## Escherichia coli yhjE – Inner membrane metabolite transport protein YhjE [P37643]

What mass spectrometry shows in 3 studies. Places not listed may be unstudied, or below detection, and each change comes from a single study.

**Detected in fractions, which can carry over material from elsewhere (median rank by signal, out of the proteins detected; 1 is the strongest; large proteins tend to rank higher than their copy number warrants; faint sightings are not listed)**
cultured cells, protein aggregates; no. 270 of 2400 (1 study)

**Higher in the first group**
aerobic vs anaerobic growth, wild type — uropathogenic Escherichia coli CFT073 cells grown in MOPS glucose minimal medium — 2x (n=3)

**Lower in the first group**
glucose plus casamino acids vs glucose only, wild type — Escherichia coli BW25113 cells grown in M9 minimal medium — quantified only in WT glucose (n=3)
glucose plus casamino acids vs glucose only, argR deletion — Escherichia coli BW25113 cells grown in M9 minimal medium — quantified only in argR glucose (n=3)
strain LY177 vs strain BW25113, both in glucose — Escherichia coli cells grown in M9 minimal medium — 1.9x (n=3)
glucose plus casamino acids vs glucose only, strain LY177 — Escherichia coli cells grown in M9 minimal medium — quantified only in LY177 glucose (n=3)